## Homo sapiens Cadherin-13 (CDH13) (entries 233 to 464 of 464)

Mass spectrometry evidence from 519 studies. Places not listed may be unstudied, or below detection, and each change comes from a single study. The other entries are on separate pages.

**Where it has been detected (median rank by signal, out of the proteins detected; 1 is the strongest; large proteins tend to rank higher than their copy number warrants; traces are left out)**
- osteosarcoma cells	#3600 of 7100 (1 study)
- skin organoid epidermis	#3700 of 7100 (1 study)
- transplanted colon organoids	#3600 of 6700 (1 study)
- U2OS cells	#3900 of 7700 (4 studies, 2800 to 4300)
- ERα-CALUX cells	#3100 of 4700 (1 study)
- liver sinusoidal endothelial cells	#3800 of 6800 (1 study)
- fibroblasts (Homo sapiens with human cytomegalovirus)	#3700 of 6600 (1 study)
- dental pulp stem cells	#3000 of 4400 (1 study)
- iPSC-derived macrophages	#4400 of 9100 (1 study)
- embryoid bodies	#4400 of 9000 (1 study)
- Kasumi-1 cells	#3600 of 5900 (1 study)
- HMC3 cells	#4200 of 8200 (1 study)
- KG-1 cells	#3700 of 6000 (1 study)
- SK-OV-3 cells	#3300 of 4900 (1 study)
- SW480 cells	#4100 of 7500 (2 studies, 3000 to 5300)
- ovarian tumor	#4300 of 8100 (2 studies, 3700 to 4900)
- hTERT RPE-1 cells	#4300 of 7800 (2 studies, 4100 to 4400)
- ES-2 cells	#3400 of 4800 (1 study)
- HCT116 cells	#4600 of 9000 (1 study)
- iPSC-derived neural cells	#4500 of 8300 (1 study)
- brain organoids (Homo sapiens with Oropouche virus)	#3600 of 5200 (1 study)
- renal proximal tubular epithelial cells (Homo sapiens with BK polyomavirus)	#4400 of 7500 (1 study)
- renal proximal tubular epithelial cells	#4500 of 7500 (1 study)
- HEL92.1.7 cells	#4100 of 5800 (1 study)
- LPS141 cells	#4400 of 6600 (1 study)
- MD55A3 cells	#4800 of 7700 (1 study)
- GAMG cells	#4800 of 7400 (1 study)
- SW620 cells	#5100 of 7900 (1 study)
- embryonic stem cells	#6000 of 9000 (1 study)
- 1321N1 cells	#7300 of 11000 (1 study)

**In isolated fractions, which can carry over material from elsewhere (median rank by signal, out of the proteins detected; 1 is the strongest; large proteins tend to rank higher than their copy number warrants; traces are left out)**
- N/TERT keratinocytes, cell surface	#61 of 2800 (1 study)
- carotid atherosclerotic plaque, extracellular vesicles	#60 of 980 (2 studies, 51 to 70)
- HaCaT cells, cell surface	#84 of 1100 (1 study)
- aorta, anion exchange early peak	#90 of 1200 (1 study)
- HBEC3-KT cells, culture medium	#56 of 460 (1 study)
- fibroblasts, culture medium	#56 of 400 (1 study)
- aortic valve, extracellular vesicles	#85 of 900 (1 study)
- trophectoderm stem cells, cell surface	#92 of 1000 (1 study)
- HFFF-TERT fibroblasts, cell surface	#140 of 1900 (2 studies, 100 to 180)
- stromal vascular fraction, extracellular vesicles	#67 of 390 (1 study)
- skin, amyloid fibril extract	#150 of 1900 (1 study)
- vascular smooth muscle cells, extracellular vesicles	#230 of 3900 (1 study)
- myotubes, culture medium	#200 of 2500 (1 study)
- adipose-derived stem cells, culture medium	#120 of 700 (1 study)
- amniotic fluid, depleted of abundant proteins (Homo sapiens with Human cytomegalovirus)	#140 of 960 (1 study)
- glioblastoma cells, culture medium	#250 of 2400 (1 study)
- cerebrospinal fluid, depleted of abundant proteins	#140 of 750 (3 studies, 110 to 230)
- cerebral cortex, synaptosomes	#150 of 840 (1 study)
- urine, extracellular vesicles	#230 of 1700 (2 studies, 120 to 340)
- blood plasma, depleted of abundant proteins	#220 of 1600 (5 studies, 160 to 530)
- aorta, whole extract	#200 of 1200 (1 study)
- HBEC34-KT cells, culture medium	#420 of 5000 (1 study)
- SK-MEL-147 cells, extracellular vesicles	#130 of 500 (1 study)
- HaCaT cells, culture medium	#190 of 980 (2 studies, 160 to 220)
- glioblastoma cells, mitochondria-associated membranes	#540 of 7500 (1 study)
- bone marrow mesenchymal stromal cells, culture medium	#280 of 1900 (1 study)
- pancreatic stellate cells, cell surface	#280 of 1800 (1 study)
- blood serum, depleted of abundant proteins	#220 of 1100 (4 studies, 160 to 280)
- stem cells from human exfoliated deciduous teeth, culture medium	#320 of 2100 (1 study)
- myoblasts, membranes	#380 of 3000 (1 study)
- glioma cells, extracellular vesicles	#220 of 980 (1 study)
- keratinocytes, culture medium	#280 of 1400 (2 studies, 230 to 320)
- NB-19 cells, culture medium	#200 of 750 (1 study)
- iPSC-derived astrocytes, culture medium	#420 of 3100 (1 study)
- white matter, extracellular vesicles	#460 of 3500 (1 study)
- SW480 cells, extracellular vesicles	#350 of 2000 (1 study)
- trophectoderm stem cells, extracellular vesicles	#380 of 2300 (1 study)
- adipocytes, extracellular vesicles	#250 of 920 (1 study)
- bone marrow mesenchymal stem cells, culture medium	#240 of 870 (1 study)
- MRC-5 cells, membranes	#440 of 2800 (1 study)
- SW480 cells, culture medium	#520 of 3700 (2 studies, 400 to 650)
- middle frontal gyrus, membranes	#360 of 1700 (1 study)
- aorta, anion exchange late peak	#320 of 1200 (1 study)
- endothelial cells, extracellular vesicles	#310 of 1100 (1 study)
- fibroblasts, mitochondria	#480 of 2300 (1 study)
- dental pulp stem cells, culture medium	#530 of 2300 (1 study)
- HS-5 cells, culture medium	#490 of 1900 (1 study)
- cancer-associated fibroblasts, culture medium	#730 of 4100 (1 study)
- fibroblasts, organelles	#940 of 6700 (1 study)
- hippocampus, RIPA buffer extract	#760 of 4200 (1 study)
- ASC52telo cells, extracellular vesicles	#720 of 3700 (1 study)
- fibroblasts, organelles (Homo sapiens with Murine respirovirus)	#990 of 6700 (1 study)
- HUVEC, culture medium	#690 of 3100 (1 study)
- AC16 cells, extracellular vesicles	#590 of 2000 (1 study)
- iPSC-derived astrocytes, extracellular vesicles	#830 of 3600 (1 study)
- hippocampus, lysis buffer extract	#970 of 4300 (1 study)
- iPSC-derived astrocytes, extracellular vesicles (Homo sapiens with JC polyomavirus)	#890 of 3600 (1 study)
- angular gyrus, sarkosyl-insoluble fraction	#960 of 4000 (1 study)
- rhabdomyosarcoma cells, membranes	#900 of 3300 (1 study)
- cerebral cortex, synaptoneurosomes	#1200 of 5400 (1 study)
- engineered vascular tissue, soluble extract	#1500 of 8100 (1 study)
- neuroblastoma xenograft, plasma membrane	#1100 of 4300 (1 study)

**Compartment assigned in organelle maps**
- cytoplasm	MRC-5 cells, fibroblasts
- plasma membrane	liver, SGBS adipocytes, SGBS preadipocytes, iNeurons

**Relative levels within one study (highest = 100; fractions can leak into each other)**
- thyroid cancer cells 100, pleura cancer cell lines 64, central nervous system cancer cell lines 31, soft tissue cancer cell lines 12, down to endometrium cancer cell lines 1
- hCMEC/D3 cells plasma membrane 100, hCMEC/D3 cells crude membranes 60, HBMEC/ciB cells plasma membrane 8, HBMEC/ciB cells crude membranes 7
- SUM149PT cells 100, HCC1143 cells 34, MDA-MB-157 cells 27, BT-20 cells 26, down to T47D cells 13
- foreskin fibroblasts 100, embryoid bodies 17, induced pluripotent stem cells 11
- embryoid bodies 100, foreskin fibroblasts 86, embryonic stem cells 44
- THP-1 cells 100, U-937 cells 78, SIG-M5 cells 77, Mono-Mac-6 cells 72, down to ML-2 cells 11
- spinal cord 100, cerebellar white matter 53, subplate 52
- HUVEC 100, iPSC-derived endothelial cells 73
- fractions of trophectoderm stem cells: extracellular vesicles 100, nanovesicles 13, whole 6
- stromal vascular fraction 100, white adipose tissue 52, adipocytes 5
- U2OS cells 100, RPE1 cells 78, HEK293T cells 3, HCT116 cells 2
- cancer-associated fibroblasts culture medium 100, colorectal cancer cell lines culture medium 59, lung cancer cell lines culture medium 44, pancreatic cancer cell lines culture medium 32
- GIN31 cells membranes 100, astrocytes membranes 50, GIN28 cells membranes 16, GIN8 cells membranes 11
- fractions of aorta: anion exchange early peak 100, whole extract 15, anion exchange late peak 6

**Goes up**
- human 22Rv1 prostate cancer cells vs human RWPE-1 benign prostate epithelial cells | 22Rv1 prostate cancer cells vs benign RWPE-1 cells, both in MEM | 1.9-fold (n=3)
- human A375 melanoma cells | gemcitabine plus JNK-IN-8 vs gemcitabine alone | 1.9-fold (n=3)
- human A375 melanoma cells | vemurafenib (24 h) vs untreated | 1.7-fold (n=3)
- human A375 melanoma cells | CR-1-31-B (10 nM, 36 h) vs DMSO | 1.6-fold (n=4)
- serum from human adults depleted of abundant proteins | 4 months after COVID-19 vs acute phase | 1.9-fold (n=16)
- brain tissue from human donors | c9+FTLD-TDP vs healthy control | 1.7-fold (n=10)
- primary human brain microvascular endothelial cells expanded in culture | 100 µM paraquat (24 h) vs untreated | 2.8-fold (n=3)
- primary normal human bronchial epithelial cells (NHBE) grown in culture | SARS-CoV-2 infection vs mock, both vehicle-treated | 1.5-fold (n=6)
- cerebrospinal fluid from human donors | 1% blood spike-in vs no blood | 2.2-fold (n=4)
- 10-week cortical organoids differentiated from human induced pluripotent stem cells vs human induced pluripotent stem cells (UCLiOO017-A-1 line) | cortical organoids (IDMA medium) vs undifferentiated iPSCs | quantified only in IDMA organoid (n=3)
- 10-week cortical organoids differentiated from human induced pluripotent stem cells vs human induced pluripotent stem cells (UCLiOO017-A-1 line) | cortical organoids (BrainPhys medium) vs undifferentiated iPSCs | quantified only in BrainPhys organoid (n=3)
- human neural stem cells differentiated in culture for 14 days vs human neural stem cells in culture | 14 days of differentiation (PBS) vs undifferentiated | 4.5-fold (n=3)
- embryoid bodies differentiated from human hi12 iPSCs vs human hi12 induced pluripotent stem cells | embryoid bodies vs iPSCs | 1.6-fold (n=3)
- embryoid bodies differentiated from human H9 embryonic stem cells vs human H9 embryonic stem cells | embryoid body differentiation vs undifferentiated stem cells | 2.2-fold (n=3)
- embryoid bodies differentiated from human HS980 embryonic stem cells vs human HS980 embryonic stem cells | embryoid body differentiation vs undifferentiated stem cells | 1.7-fold (n=3)
- human HepG2 cells | simvastatin (25 µM, 48 h) vs vehicle control | 2.5-fold (n=3, technical repeats)
- human HT-1080 fibrosarcoma cells | miR-940 overexpression vs control pre-miR transfection | 2.5-fold (n=4)
- human IMR90 lung fibroblasts | replicative senescent vs proliferative cells | 2.2-fold (n=4)
- human IMR90 lung fibroblasts | replicative senescence vs proliferative cells | 1.7-fold (n=4)
- human IMR90 lung fibroblasts | replicative senescence vs proliferative | 1.8-fold (n=4)
- human hiPSC-derived Ngn2-induced neurons vs human hiPSCs | Ngn2-induced neurons (18 days) vs hiPSCs | 19-fold (n=2)
- H9 human embryonic stem cells differentiating into induced neurons by NGN2 induction | day 1 vs day 0 of neuronal differentiation | 1.4-fold (n=2)
- H9 human embryonic stem cells differentiating into induced neurons by NGN2 induction | day 6 vs day 0 of neuronal differentiation | 5.8-fold (n=2)
- H9 human embryonic stem cells differentiating into induced neurons by NGN2 induction | day 8 vs day 0 of neuronal differentiation | 6.4-fold (n=2)
- H9 human embryonic stem cells differentiating into induced neurons by NGN2 induction | day 10 vs day 0 of neuronal differentiation | 5.6-fold (n=2); this study has 2 more such comparisons
- human iPSC-derived NGN2-induced glial-free excitatory neurons (igNeurons) differentiated from iPSCs | 9 days of differentiation vs undifferentiated iPSCs | quantified only in Day 9 (n=3)
- human iPSC-derived NGN2-induced glial-free excitatory neurons (igNeurons) differentiated from iPSCs | day 15 vs day 9 of differentiation | 4.4-fold (n=3)
- human iPSC-derived NGN2-induced glial-free excitatory neurons (igNeurons) differentiated from iPSCs | day 40 neurons vs undifferentiated iPSCs | quantified only in Day 40 (n=3)
- human iPSC-derived endothelial cells vs human induced pluripotent stem cells | iPSC-derived endothelial cells (day 21) vs undifferentiated iPSCs | quantified only in iEC (n=3)
- human KOLF2.1J iPSCs differentiated into neurons in culture | day 7 of neuronal differentiation vs undifferentiated iPSCs | 23-fold (n=5)
- human KOLF2.1J iPSCs differentiated into neurons in culture | day 10 of neuronal differentiation vs undifferentiated iPSCs | 76-fold (n=5)
- human KOLF2.1J iPSCs differentiated into neurons in culture | day 14 of neuronal differentiation vs undifferentiated iPSCs | 160-fold (n=5)
- human KOLF2.1J iPSCs differentiated into neurons in culture | day 21 of neuronal differentiation vs undifferentiated iPSCs | 250-fold (n=5)
- human KOLF2.1J iPSCs differentiated into neurons in culture | day 28 of neuronal differentiation vs undifferentiated iPSCs | 310-fold (n=5)
- human K029A melanoma cells | pitavastatin (24 h) vs DMSO, in BRAF-inhibitor resistant cells | 1.5-fold (n=3)
- human K029A melanoma cells | chronic BRAF-inhibitor resistant vs parental, both DMSO-treated | 15-fold (n=3)
- immortalized human KM155C25 skeletal muscle satellite cells | differentiation day 1 (24 h) vs proliferating myoblasts (day -1) | 1.5-fold (n=3)
- immortalized human KM155C25 skeletal muscle satellite cells | differentiation day 2 (48 h) vs proliferating myoblasts (day -1) | 1.7-fold (n=3)
- immortalized human KM155C25 skeletal muscle satellite cells | differentiation day 3 (72 h) vs proliferating myoblasts (day -1) | 1.8-fold (n=3)
- immortalized human KM155C25 skeletal muscle satellite cells | differentiation day 4 (96 h) vs proliferating myoblasts (day -1) | 1.9-fold (n=3)
- liver tissue from patients with hepatocellular carcinoma | hepatocellular carcinoma tumor vs adjacent non-tumor tissue | 6.4-fold (n=124)
- human MDA-MB-231 triple-negative breast cancer cells | TR-57 (150 nM, 48 h) vs DMSO vehicle | 1.9-fold (n=11)
- in vitro differentiated human SGBS adipocytes | 10 µM TBBPA vs DMSO (8 days) | 2.2-fold (n=4)
- human SK-HEP-1 hepatocellular carcinoma cells | 3D culture vs 2D culture | 9.4-fold (n=4)
- human SW620 colorectal adenocarcinoma cells vs human SW480 colorectal adenocarcinoma cells | SW620 vs SW480 cells | 2.5-fold (n=3)
- intact dorsal forebrain-enriched telencephalic organoids grown from human H9 embryonic stem cells | day 60 vs day 40 | 2-fold (n=3)
- chromatin fraction of human U2OS cells | H2O2 (60 min) vs untreated | 2-fold (n=4)
- urine of people in living kidney transplantation | recipients 4 weeks after transplantation vs donors before transplantation | 2-fold (n=23)
- urine of people in living kidney transplantation | recipients 1 year after transplantation vs donors before transplantation | 3.8-fold (n=4)

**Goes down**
- conditioned medium of human adipocytes differentiated in culture from adipose-derived stem cells | HSL siRNA knockdown vs control GFP siRNA | 3.1-fold (n=8)
- adrenal gland tissue from children | adrenocortical tumour vs normal adrenal tissue | 2.6-fold (n=32)
- blood plasma fractions of elderly patients after depletion of abundant proteins | activated platelet-rich plasma vs platelet-poor plasma | 1.6-fold (n=32)
- high-abundance-protein-depleted serum from adult humans | COVID-19 patients vs healthy controls | 1.6-fold (n=7)
- serum from human adults | ARDS vs healthy controls | 1.9-fold (n=5)
- primary human brain microvascular endothelial cells grown in culture | 50 µM morphine (24 h) vs untreated | 2.2-fold (n=3)
- primary human brain microvascular endothelial cells grown in culture | 100 µM morphine (24 h) vs untreated | 2-fold (n=3)
- brain organoids derived from human induced pluripotent stem cells | prototypic OROV BeAn infection vs mock | 2.9-fold (n=3)
- surgically resected breast tissue from patients with triple-negative breast cancer | triple-negative breast tumor vs matched adjacent non-tumor tissue | 6.5-fold (n=9)
- human carotid artery tissue | complicated lesion vs atheromatous plaque | quantified only in Atheroma (n=5)
- human clear cell renal cell carcinoma (ccRCC) cell line cells | STBD1 siRNA knockdown vs control siRNA | 1.5-fold (n=3)
- colon tissue from colorectal cancer patients | colorectal cancer tumor vs adjacent normal tissue | 1.7-fold (n=45)
- primary human coronary artery endothelial cells cultured for 7 days | 1% O2 vs 20% O2 for 7 days | 1.5-fold (n=5)
- cultured human cells (FamC set) | Torin plus ATR inhibitor vs Torin alone | 1.4-fold (n=4)
- adipocytes differentiated in culture from stromal vascular fraction cells of human subcutaneous adipose tissue | rosiglitazone vs solvent control | 4.5-fold (n=7)
- culture medium of human HaCaT keratinocytes | V8 protease (24 h) vs vehicle control | 2.3-fold (n=5)
- serum-free conditioned medium of human HBEC3-KT bronchial epithelial cells | EGFR L858R with dominant-negative p53 C-terminal fragment vs GFP with wild-type p53 | 1.3-fold (n=3)
- human HFF-1 foreskin fibroblasts | HCMV infection (72 h) vs mock, in ZAP knockout cells | 1.6-fold (n=4)
- human HFFF-TERT fibroblasts, cell-surface glycoprotein enrichment | vaccinia virus infection (18 h) vs mock | 1.7-fold (n=2)
- human HMC3 microglial cells | narciclasine (24 h) vs DMSO | 1.8-fold (n=3)
- human HMC3 microglial cells | Torin2 (24 h) vs DMSO | 1.6-fold (n=3)
- human HMC3 microglia cells | PLD3 knockout vs wild type | 1.6-fold (n=3)
- human hTERT-RPE-1 cells synchronised with palbociclib | 15 h (M/early G1) vs 0 h after release from palbociclib arrest | 1.4-fold (n=2)
- human induced pluripotent stem cells 201B7 vs human dermal fibroblasts HDF1388 in culture | iPSC 201B7 vs parental dermal fibroblasts | quantified only in Fibroblasts (n=3)
- infrarenal abdominal aorta tissue from human adults | aneurysm tissue without thrombus vs control aorta | 7.2-fold (n=5)
- human LNCaP prostate cancer cells vs human RWPE-1 benign prostate epithelial cells | LNCaP prostate cancer cells vs benign RWPE-1 cells, both in MEM | quantified only in RWPE-1 MEM (n=3)
- lung tissue of non-small cell lung cancer patients | lung tumor vs normal tumor-adjacent tissue | 3.2-fold (n=25)
- insoluble ECM fraction of human lung tissue | idiopathic pulmonary fibrosis vs non-ILD control | 18-fold (n=5)
- early-stage non-small cell lung cancer tumours | large cell carcinoma vs adenocarcinoma | 1.3-fold (n=22)
- FACS-sorted green-labelled human M1B26 cells (transformed MCF10A derivative) vs FACS-sorted red-labelled human MCF10A breast epithelial cells | transformed M1B26 cells vs MCF10A cells | 1.7-fold (n=5)
- serum-free culture medium of human MDA-MB-231 breast cancer cells | palbociclib (7 days) vs DMSO | 1.6-fold (n=3)
- primary human myotubes differentiated in culture from skeletal muscle myoblasts in serum-free medium | IGF1 supplementation vs none, day 3 of differentiation | 2.3-fold (n=4)
- primary human myotubes differentiated in culture from skeletal muscle myoblasts in serum-free medium | IGF1 supplementation vs none, day 5 of differentiation | 2.2-fold (n=4)
- primary human myotubes differentiated in culture from skeletal muscle myoblasts in serum-free medium | IGF1 supplementation vs none, day 7 of differentiation | 2-fold (n=4)
- primary human myotubes differentiated in culture from skeletal muscle myoblasts in serum-free medium | IGF1 supplementation vs none, day 8 of differentiation | 2-fold (n=4); this study has 3 more such comparisons
- conditioned medium of human pancreatic stellate cells | SHP099 vs DMSO | 1.8-fold (n=3)
- human RD embryonal rhabdomyosarcoma cells | STAU1 knockdown vs control | 2.2-fold (n=3)
- right ventricular myocardium of human hearts | HFrEF without right ventricular dysfunction vs non-failing donor hearts | 1.8-fold (n=10)
- right ventricular myocardium of human hearts | HFrEF with right ventricular dysfunction vs non-failing donor hearts | 1.7-fold (n=10)
- full-thickness skin biopsies from leg wounds of healthy older adults | 2 days after wounding vs 1 day after wounding | 1.5-fold (n=14)
- full-thickness skin biopsies from leg wounds of healthy older adults | 7 days after wounding vs 1 day after wounding | 2.4-fold (n=14)
- cultured human skin fibroblasts | APBD vs healthy control, untreated, after starvation and glucose replenishment | 3-fold (n=3)
- sonicate fluid from arthroplasty components removed at revision surgery from people | periprosthetic joint infection vs non-infectious arthroplasty failure | 2.2-fold (n=24)
- human THP-1 cells | Semliki Forest virus infection vs mock | 2.1-fold (n=4)
- urine of adult people | CKD stage 5 vs healthy controls | 1.9-fold (n=6)
- voided urine of symptomatic post-menopausal women | endometrial cancer vs symptomatic controls without cancer | 2.4-fold (n=49)
- uterine fibroid tissue from women undergoing surgery vs uterine myometrium tissue from women undergoing surgery for uterine fibroids | fibroid vs myometrium | 1.6-fold (n=39)
- secreted proteins in culture medium of human WI-26 fibroblasts | GRASP55 knockout vs wild type | 4.6-fold (n=4)

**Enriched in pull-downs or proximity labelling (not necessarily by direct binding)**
- surface-biotinylated proteins from immortalized human astrocyte cell line | biotin-labelled surface pull-down vs no-biotin control | quantified only in Astro biotin (n=3)
- anti-HA pull-downs from human glioblastoma cells | CD47 pull-down vs control vector | quantified only in CD47 full length (n=3)
- surface-biotinylated proteins from human NCH82 glioblastoma cells | biotin-labelled surface pull-down vs no-biotin control | quantified only in NCH82 biotin (n=3)
- streptavidin pull-downs from human U87MG glioma cells | endocytosed biotinylated capture vs control capture, hypoxia | 3.7-fold (n=3)

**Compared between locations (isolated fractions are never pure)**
- Homo sapiens extracellular vesicles | adipocyte-fraction EVs vs stromal vascular fraction EVs | 3.3-fold lower (n=11)
- Homo sapiens | primary adipocytes vs stromal vascular fraction | 21-fold lower (n=7)
- guanidine-HCl extracts of thoracic aortic aneurysm tissue from patients | anion exchange late peak vs protein extract | 2.8-fold lower (n=3)
- guanidine-HCl extracts of thoracic aortic aneurysm tissue from patients | anion exchange early peak vs protein extract | 4.8-fold higher (n=3)
- guanidine-HCl extracts of thoracic aortic aneurysm tissue from patients | anion exchange late peak vs early peak | 14-fold lower (n=3)
- guanidine-HCl extracts of thoracic aortic aneurysm tissue from patients | heparin cation exchange peak vs protein extract | 79-fold lower (n=4)
- extracellular vesicles isolated by density gradient from postmortem brain tissue of individuals with Alzheimer's disease | density fraction 4 (endo-lysosomal-enriched EVs) vs fraction 1 (plasma membrane-enriched EVs) | 7.1-fold lower (n=8)
- extracellular vesicles isolated by density gradient from postmortem brain tissue of individuals with Alzheimer's disease | density fraction 8 vs fraction 1 | 4.7-fold lower (n=5)
- Homo sapiens culture medium | CAF secretome vs colorectal cancer cell secretome | 1.9-fold higher (n=9)
- Homo sapiens cardiac progenitor cells extracellular vesicles | P1 subpopulation vs unfractionated bulk sEVs | 2-fold higher (n=4)
- small extracellular vesicles from human cardiac progenitor cell cultures, SEC-separated | P1 vs P2 subpopulation | 2-fold higher (n=4)
- cortical brain tissue of healthy adult humans | isolated cerebral vessels vs bulk cortical tissue | 4.4-fold lower (n=4)
- Homo sapiens cerebrospinal fluid | extracellular vesicles vs input CSF | 7.9-fold lower (n=2, technical repeats)
- Homo sapiens | fibroblasts vs iPSCs | 9-fold higher (n=3)
- Homo sapiens | foreskin fibroblasts vs H9 embryonic stem cells | 2-fold higher (n=3)
- Homo sapiens plasma membrane | HBMEC/ciB vs hCMEC/D3 plasma membrane | 12-fold lower (n=3)
- Homo sapiens hCMEC/D3 cells | plasma membrane vs crude membrane in hCMEC/D3 cells | 1.6-fold higher (n=3)
- Homo sapiens | hepatic stellate cells vs hepatocytes | quantified only in Stellate cells (n=3)
- Homo sapiens | HUVECs vs iPSCs | quantified only in HUVEC (n=3)
- human SW620 colorectal cancer cells | small extracellular vesicles vs cell lysate | quantified only in SW620 sEV (n=3)
- human SW620 colorectal cancer cells | large extracellular vesicles vs cell lysate | quantified only in SW620 lEV (n=3)
- Homo sapiens trophectoderm stem cells | extracellular vesicles vs whole cell lysate | 17-fold higher (n=6)
- Homo sapiens | whole adipose tissue vs stromal vascular fraction | 1.9-fold lower (n=7)